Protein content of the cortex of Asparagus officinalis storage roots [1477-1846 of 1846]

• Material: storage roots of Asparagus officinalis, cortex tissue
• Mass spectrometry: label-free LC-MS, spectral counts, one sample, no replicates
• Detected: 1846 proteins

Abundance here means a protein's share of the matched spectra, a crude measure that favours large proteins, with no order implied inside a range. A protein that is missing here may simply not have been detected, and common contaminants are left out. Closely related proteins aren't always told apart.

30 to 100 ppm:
Id	Protein
1150668507	alcohol dehydrogenase 1B
1150668547	alpha-1,4 glucan phosphorylase L isozyme, chloroplastic/amyloplastic isoform X1
1150668797	probable 2-oxoacid dependent dioxygenase
1150669290	protein WEAK CHLOROPLAST MOVEMENT UNDER BLUE LIGHT 1-like
1150669732	protein CHAPERONE-LIKE PROTEIN OF POR1, chloroplastic
1150670010	probable pyridoxal 5'-phosphate synthase subunit PDX1
1150670410	3-isopropylmalate dehydrogenase 2, chloroplastic-like
1150670465	lipoxygenase 6, chloroplastic
1150670542	uncharacterized protein LOC109828009 isoform X2
1150670546	LIMR family protein Os06g0128200-like
1150670588	2-isopropylmalate synthase A-like, partial
1150670799	actin-depolymerizing factor
1150670881	uncharacterized protein LOC109828170
1150672204	carbonic anhydrase 2-like isoform X1
1150672298	UBP1-associated protein 2C-like
1150672324	sm-like protein LSM7 isoform X2
1150672373	golgin candidate 6-like
1150672417	dirigent protein 5-like
1150672455	ubiquitin carboxyl-terminal hydrolase 12-like
1150672621	ras-related protein RIC2-like
1150672662	gamma-glutamyl hydrolase 2-like
1150672774	vacuolar protein sorting-associated protein 32 homolog 2-like
1150672793	ADP-ribosylation factor GTPase-activating protein AGD12-like isoform X1
1150672852	uncharacterized protein LOC109823175
1150673097	protein LYK5-like
1150674405	NDR1/HIN1-like protein 13
1150675393	uncharacterized protein LOC109843433
1150675891	protein MEMO1
1150676300	hexokinase-2-like
1150676453	phosphomethylethanolamine N-methyltransferase-like isoform X1
1150676667	14-3-3 protein 9-like isoform X2
1150676703	peroxiredoxin-2C-like
1150676875	GBF-interacting protein 1-like
1150677135	60S ribosomal protein L7-2-like
1150677179	uncharacterized protein LOC109850164
1150677485	probable methyltransferase PMT3
1150677716	protein odr-4 homolog
1150677931	uncharacterized protein At2g24330
1150678052	probable acyl-activating enzyme 1, peroxisomal
1150678135	glutathione S-transferase F10-like
1150678566	conserved oligomeric Golgi complex subunit 7 isoform X2
1150678595	probable lactoylglutathione lyase, chloroplastic
1150678597	uncharacterized protein LOC109823159
1150678717	ER membrane protein complex subunit 2-A-like
1150678765	eukaryotic translation initiation factor 3 subunit L
1150678851	mediator of RNA polymerase II transcription subunit 36a-like
1150678958	SEC12-like protein 2
1150679111	AP-2 complex subunit alpha-2-like
1150679701	NADP-dependent malic enzyme
1150679843	serine/threonine-protein phosphatase PP2A-1 catalytic subunit-like
1150680544	uncharacterized protein LOC109828907
1150680608	uncharacterized protein LOC109828931 isoform X1
1150680798	1-deoxy-D-xylulose 5-phosphate reductoisomerase, chloroplastic
1150680912	protein CROWDED NUCLEI 1-like isoform X1
1150681237	actin-interacting protein 1-2-like
1150681247	pyridoxal kinase
1150681512	18.1 kDa class I heat shock protein-like
1150681605	signal recognition particle 54 kDa protein 2
1150681655	cytochrome P450 71A1-like
1150682181	long chain acyl-CoA synthetase 6, peroxisomal-like
1150682316	major allergen Pru ar 1-like
1150682691	oxysterol-binding protein-related protein 3A-like
1150682715	uncharacterized protein LOC109829869
1150683230	alpha-galactosidase 3
1150683311	eukaryotic translation initiation factor 3 subunit H-like isoform X1
1150683771	protein SUPPRESSOR OF GENE SILENCING 3 homolog
1150683937	aldehyde dehydrogenase family 3 member H1-like
1150684051	peroxidase 12-like
1150684507	exocyst complex component 5-like
1150685200	probable bifunctional methylthioribulose-1-phosphate dehydratase/enolase-phosphatase E1 1
1150686461	ribonuclease TUDOR 2-like
1150686907	nucleolar protein 56-like
1150686966	gamma carbonic anhydrase 1, mitochondrial-like
1150687110	peptide methionine sulfoxide reductase B5-like
1150687193	conserved oligomeric Golgi complex subunit 6 isoform X1
1150687406	NADH dehydrogenase [ubiquinone] iron-sulfur protein 5-B
1150687756	phytochrome A-like
1150687769	cation/H(+) antiporter 19
1150688672	UBP1-associated protein 2B-like, partial
1150688756	GDSL esterase/lipase At1g74460-like
1150688934	eukaryotic translation initiation factor 3 subunit J-like isoform X1
1150689309	uncharacterized protein LOC109832712
1150689602	glutathione transferase GST 23-like
1150689754	uncharacterized protein LOC109832861
1150690130	uncharacterized protein LOC109832976
1150690455	switch-associated protein 70 isoform X1
1150690628	xylulose kinase
1150690786	uncharacterized protein LOC109833207
1150691230	40S ribosomal protein S28
1150691398	glutamate--glyoxylate aminotransferase 2
1150691442	trafficking protein particle complex subunit 3
1150692071	proteasome subunit alpha type-5-like
1150693030	UDP-glycosyltransferase 85A2-like
1150693074	pyridoxine/pyridoxamine 5'-phosphate oxidase 1, chloroplastic isoform X1
1150693139	uncharacterized TPR repeat-containing protein At1g05150-like
1150693909	L-galactose dehydrogenase
1150694029	signal recognition particle subunit SRP68-like
1150695725	ruvB-like 2
1150696598	betaine aldehyde dehydrogenase 2, mitochondrial-like
1150696750	putative clathrin assembly protein At5g35200
1150696806	caffeoyl-CoA O-methyltransferase-like
1150697308	12-oxophytodienoate reductase 1-like
1150697642	fatty acid amide hydrolase
1150698061	pre-mRNA-processing factor 19-like
1150698119	CLIP-associated protein
1150698385	subtilisin-like protease SBT1.9
1150698393	nicotinate phosphoribosyltransferase 1-like isoform X2
1150698508	callose synthase 9
1150698779	ras-related protein RHN1-like
1150699143	uricase-2 isozyme 1
1150699162	glycine-rich RNA-binding protein RZ1A
1150699356	fructose-1,6-bisphosphatase, cytosolic
1150699389	alpha-soluble NSF attachment protein-like
1150699722	protein ENHANCED DISEASE RESISTANCE 2-like
1150699737	3-dehydrosphinganine reductase TSC10A-like
1150700027	proteasome subunit beta type-1
1150700227	O-acyltransferase WSD1-like
1150700261	stearoyl-[acyl-carrier-protein] 9-desaturase, chloroplastic-like isoform X2
1150700397	GDSL esterase/lipase At3g26430-like
1150700780	uncharacterized protein LOC109837389
1150700946	probable prefoldin subunit 2
1150701262	bifunctional L-3-cyanoalanine synthase/cysteine synthase 2, mitochondrial
1150701412	PTI1-like tyrosine-protein kinase 3
1150701497	beta-galactosidase 5-like
1150701597	probable UDP-arabinopyranose mutase 5
1150701713	CO(2)-response secreted protease-like
1150701873	synaptotagmin-5-like isoform X1
1150701977	long-chain-alcohol oxidase FAO4A-like
1150702257	mitochondrial pyruvate carrier 1-like
1150702447	methionine S-methyltransferase
1150702449	squamous cell carcinoma antigen recognized by T-cells 3 isoform X1
1150702568	ras-related protein RABD1
1150704353	probable acyl-activating enzyme 16, chloroplastic
1150704619	ornithine decarboxylase-like
1150704621	expansin-like A2
1150705635	clathrin light chain 2-like
1150705875	endo-1,3
1150706020	probable mitochondrial import inner membrane translocase subunit TIM21
1150706446	proline iminopeptidase
1150706869	vesicle transport v-SNARE 11-like isoform X1
1150707143	proteasome activator subunit 4
1150707674	splicing factor 3B subunit 1-like
1150708365	dolichyl-diphosphooligosaccharide--protein glycosyltransferase subunit STT3A
1150708539	uncharacterized protein LOC109840638
1150708709	protein SSUH2 homolog
1150708787	putative clathrin assembly protein At2g01600
1150709066	far upstream element-binding protein 1-like
1150709194	vacuolar protein-sorting protein bro1-like
1150709237	TBCC domain-containing protein 1-like
1150709303	uncharacterized protein LOC109840895
1150709857	uncharacterized protein LOC109841113 isoform X1
1150709933	PTI1-like tyrosine-protein kinase At3g15890
1150710190	chaperone protein ClpB3, mitochondrial
1150710546	coatomer subunit beta-1-like
1150710548	calcium-transporting ATPase 8, plasma membrane-type-like
1150710603	uncharacterized protein LOC109841383 isoform X1
1150710748	transmembrane 9 superfamily member 12-like
1150711033	DNA damage-inducible protein 1
1150711534	aminoacylase-1
1150711566	uncharacterized protein LOC109841938
1150711666	oligouridylate-binding protein 1B-like isoform X1
1150712334	phenylalanine--tRNA ligase alpha subunit, cytoplasmic-like isoform X1
1150712869	uncharacterized protein LOC109842714
1150712975	zingipain-2-like
1150713019	ATP-dependent Clp protease proteolytic subunit 5, chloroplastic
1150713059	probable manganese-transporting ATPase PDR2
1150713127	uncharacterized protein OsI_027940-like
1150713402	probable prolyl 4-hydroxylase 4
1150713466	ATP-dependent zinc metalloprotease FTSH 8, mitochondrial-like
1150713544	bifunctional aspartokinase/homoserine dehydrogenase 1, chloroplastic-like isoform X1
1150713587	V-type proton ATPase catalytic subunit A
1150713601	mexicain-like
1150713999	endoplasmic reticulum-Golgi intermediate compartment protein 3-like
1150714237	calreticulin-like
1150714339	40S ribosomal protein S7-like
1150714686	WEB family protein At5g55860
1150714851	uncharacterized protein LOC109843543
1150714985	heat shock 70 kDa protein, mitochondrial-like
1150715283	cysteine proteinase inhibitor 12-like isoform X2
1150715287	huntingtin-interacting protein K
1150715424	cingulin
1150715426	uncharacterized protein C24B11.05
1150715455	cytochrome c oxidase subunit 5C
1150715573	protein STRICTOSIDINE SYNTHASE-LIKE 3-like
1150716074	callose synthase 12-like
1150716092	ABC transporter F family member 4
1150716173	beta-adaptin-like protein A
1150716292	ultraviolet-B receptor UVR8-like
1150716638	serine hydroxymethyltransferase 3, chloroplastic-like
1150716644	embryo-specific protein ATS3A-like
1150717420	proline-rich receptor-like protein kinase PERK1, partial
1150717451	nucleosome assembly protein 1
1150717664	serine/threonine-protein phosphatase 5
1150717891	putative UDP-rhamnose:rhamnosyltransferase 1
1150718015	dnaJ homolog subfamily B member 13-like isoform X1
1150718027	16.0 kDa heat shock protein, peroxisomal
1150718105	homogentisate 1,2-dioxygenase
1150718353	CASP-like protein 1B1
1150719117	ubiquitin carboxyl-terminal hydrolase 14-like
1150719630	mannose-6-phosphate isomerase 2-like
1150721066	senescence-specific cysteine protease SAG39-like
1150721564	carbamoyl-phosphate synthase small chain, chloroplastic
1150721989	probable glutathione S-transferase
1150723013	chitinase 1-like
1150723456	probable 2-oxoglutarate-dependent dioxygenase AOP1
1150724324	probable nucleolar protein 5-2
1150724552	aquaporin PIP2-7
1150724642	peroxiredoxin-2F, mitochondrial-like
1150724754	probable N-acetyl-gamma-glutamyl-phosphate reductase, chloroplastic isoform X1
1150724858	lon protease homolog, mitochondrial-like
1150724886	prolyl endopeptidase-like isoform X1
1150725253	probable flavin-containing monooxygenase 1
1150725499	peptidyl-prolyl cis-trans isomerase PASTICCINO1
1150725607	uncharacterized protein LOC109848514
1150725802	AMP deaminase-like
1150726104	ras-related protein RABE1c-like
1150726140	tryptophan--tRNA ligase, cytoplasmic-like
1150726183	ADP,ATP carrier protein 1, mitochondrial-like
1150726415	transmembrane protein 87B-like
1150726437	cytochrome P450 709B1-like
1150726495	shikimate kinase 3, chloroplastic-like
1150727092	protein GDAP2 homolog
1150727385	ATP-dependent 6-phosphofructokinase 5, chloroplastic
1150727674	peptidyl-prolyl cis-trans isomerase CYP21-4-like isoform X1
1150727714	14-3-3 protein 7-like isoform X1
1150728060	multiple organellar RNA editing factor 3, mitochondrial-like
1150728078	dnaJ protein P58IPK homolog A
1150728138	uncharacterized protein LOC109849464
1150728344	GDSL esterase/lipase CPRD49-like
1150728562	vacuolar protein sorting-associated protein 26B-like
1150728645	protein FLX-like 1
1150728688	purple acid phosphatase 2
1150728821	uncharacterized protein LOC109849748
1150728970	developmentally-regulated G-protein 3
1150729018	microtubule-associated protein TORTIFOLIA1-like
1150729020	aldose 1-epimerase-like
1150729309	transmembrane emp24 domain-containing protein p24beta3
1150730062	methionine adenosyltransferase 2 subunit beta
1150730109	vacuolar protein sorting-associated protein 2 homolog 1-like
1150730126	phosphatidylglycerol/phosphatidylinositol transfer protein-like
1150730245	germin-like protein 5-1
1150730299	low-temperature-induced cysteine proteinase
1150730519	SKP1-like protein 1B
1150730564	fasciclin-like arabinogalactan protein 12
1150730651	aconitate hydratase, cytoplasmic isoform X1
1150730941	uncharacterized protein LOC109850628
1150731033	probable beta-1,4-xylosyltransferase IRX9
1150731607	pathogenesis-related protein 1-like
1150731768	acyl transferase 5-like
1150732354	uncharacterized protein LOC109851280 isoform X1
1150732458	UDP-glucose 4-epimerase GEPI48-like
1150732531	GTP-binding protein YPTM2
1150732947	bifunctional UDP-glucose 4-epimerase and UDP-xylose 4-epimerase 1-like
1150733239	SH3 domain-containing protein 2
1150733559	phosphatidylinositol 3,4,5-trisphosphate 3-phosphatase and protein-tyrosine-phosphatase PTEN2A
1150734074	SAM50-like protein SPAC17C9.06
1150734278	putative cytochrome c oxidase subunit 5b-like
1150734286	hypersensitive-induced response protein 1-like
1150734434	heterogeneous nuclear ribonucleoprotein R-like isoform X1
1150734518	chaperonin CPN60-like 2, mitochondrial
1150734653	transcription factor Pur-alpha 1-like
1150735766	dihydropyrimidinase isoform X1
1150735922	tropinone reductase homolog At5g06060-like isoform X3
1150736014	cytosolic sulfotransferase 5-like
1150736131	E3 ubiquitin-protein ligase At1g12760-like isoform X1
1150736200	probable aldehyde dehydrogenase
1150736772	dual specificity protein phosphatase 12 isoform X1
1150736919	caffeic acid 3-O-methyltransferase-like
1150737072	uncharacterized protein LOC109820713 isoform X1
1150737232	developmentally-regulated G-protein 2
1150738454	electron transfer flavoprotein-ubiquinone oxidoreductase, mitochondrial-like, partial
1150738474	glyceraldehyde-3-phosphate dehydrogenase GAPCP2, chloroplastic-like
1150739489	uncharacterized protein At1g32220, chloroplastic
1150739576	annexin D5
1150739620	60S ribosomal protein L22-2-like
1150739988	probable calcium-binding protein CML18
1150740236	peptidyl-prolyl cis-trans isomerase FKBP20-1-like
1150740529	uncharacterized protein LOC109822575
1150740822	polyadenylate-binding protein RBP45-like
1150740879	uncharacterized protein LOC109822722 isoform X1
1150741009	vacuolar-sorting receptor 3-like
1150741144	branched-chain-amino-acid aminotransferase 5, chloroplastic-like
1150741499	serine/threonine-protein phosphatase 6 regulatory subunit 3-like isoform X1
1150741740	5-oxoprolinase
1150741845	uncharacterized protein LOC109823134
1150741995	ER membrane protein complex subunit 10, partial
1150742137	uncharacterized protein LOC109823308
1150742545	nascent polypeptide-associated complex subunit beta-like
1150743062	serine--tRNA ligase
1150743101	xyloglucan endotransglucosylase/hydrolase protein A-like
1150743218	60S ribosomal protein L17-like
1150743651	dihydrolipoyllysine-residue acetyltransferase component 5 of pyruvate dehydrogenase complex, chloroplastic
1150744046	eukaryotic translation initiation factor 4E-1-like
1150744634	mitochondrial outer membrane protein porin 6
1150744786	carbonyl reductase
1150744858	angio-associated migratory cell protein
1150745478	1-aminocyclopropane-1-carboxylate oxidase
1150745543	isopentenyl-diphosphate Delta-isomerase I-like
1150745810	4-coumarate--CoA ligase-like 7 isoform X1
1150747302	splicing factor SF3a60 homolog
1150747510	26S proteasome non-ATPase regulatory subunit 4 homolog
1150747800	coatomer subunit zeta-2-like
1150747884	trans-resveratrol di-O-methyltransferase-like
1150748351	probable phosphoribosylformylglycinamidine synthase, chloroplastic/mitochondrial
1150748387	copper chaperone for superoxide dismutase, chloroplastic
1150748444	peptidyl-prolyl cis-trans isomerase FKBP15-1-like
1150748489	binding partner of ACD11 1-like isoform X1
1150748725	DNA damage-binding protein 1a
1150748850	polygalacturonase non-catalytic subunit AroGP2-like
1150748884	peptidyl-prolyl cis-trans isomerase CYP18-2 isoform X1
1150748892	B-cell receptor-associated protein 31-like
1150749228	secretory carrier-associated membrane protein 4-like
1150749578	probable linoleate 9S-lipoxygenase 5
1150749679	farnesylcysteine lyase
1150749735	stromal 70 kDa heat shock-related protein, chloroplastic-like
1150749786	subtilisin-like protease SBT1.2
1150750614	aquaporin TIP1-1-like

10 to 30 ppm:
Id	Protein name
1150670135	chitin elicitor-binding protein-like
1150672094	ATP-dependent Clp protease proteolytic subunit 3, chloroplastic
1150672365	uncharacterized protein At2g17340-like isoform X1
1150675703	transmembrane 9 superfamily member 8-like
1150676031	protein FLX-like 2
1150677689	remorin-like
1150679115	peroxisomal acyl-coenzyme A oxidase 1-like
1150680802	protein transport protein Sec24-like At3g07100
1150680831	uncharacterized protein At4g28440
1150682165	probable mediator of RNA polymerase II transcription subunit 37c, partial
1150682574	ras-related protein Rab2BV
1150682761	citrate synthase 4, mitochondrial
1150684221	uncharacterized protein LOC109830419
1150686089	isocitrate dehydrogenase
1150687506	CTP synthase-like
1150689455	ABC transporter G family member 11-like
1150691392	GTPase activating protein 1-like
1150692863	protein CELLULOSE SYNTHASE INTERACTIVE 1-like
1150696442	protein IQ-DOMAIN 31-like
1150697814	uncharacterized protein LOC109836339
1150699968	probable plastid-lipid-associated protein 3, chloroplastic
1150700167	4-coumarate--CoA ligase-like 1
1150700243	uridine kinase-like protein 1, chloroplastic isoform X1
1150708927	guanylate-binding protein 3
1150714651	uncharacterized protein LOC109843450
1150715524	glucan endo-1,3-beta-glucosidase 6-like isoform X2
1150716361	THO complex subunit 4D-like isoform X1
1150717515	nudix hydrolase 19, chloroplastic
1150718277	pantothenate kinase 2-like
1150724981	uncharacterized protein LOC109848288
1150726411	actin-related protein 4 isoform X1
1150726941	NAP1-related protein 2-like isoform X1
1150728518	hsp70 nucleotide exchange factor fes1-like
1150728844	60S ribosomal protein L21-2
1150729139	anamorsin homolog
1150729416	GLABRA2 expression modulator-like isoform X1
1150730649	alanine--glyoxylate aminotransferase 2 homolog 3, mitochondrial-like
1150731216	pathogenesis-related protein 1-like
1150732121	phenylalanine--tRNA ligase beta subunit, cytoplasmic
1150732822	glutamate--tRNA ligase, cytoplasmic-like
1150733229	aldose 1-epimerase
1150734495	probable histone-arginine methyltransferase CARM1
1150736185	mitochondrial import inner membrane translocase subunit TIM50
1150736678	long chain base biosynthesis protein 1b
1150739202	protein DMR6-LIKE OXYGENASE 2-like
1150739764	tetratricopeptide repeat protein 1 isoform X2
1150743860	LETM1 and EF-hand domain-containing protein 1, mitochondrial-like
1150745863	beta-galactosidase 15 isoform X1
1150746595	pyrophosphate-energized membrane proton pump 2
1150746634	histone H1oo-like
1150749358	dnaJ homolog subfamily C GRV2 isoform X1
1150750558	uncharacterized protein LOC109826876
1150750656	anthranilate phosphoribosyltransferase, chloroplastic-like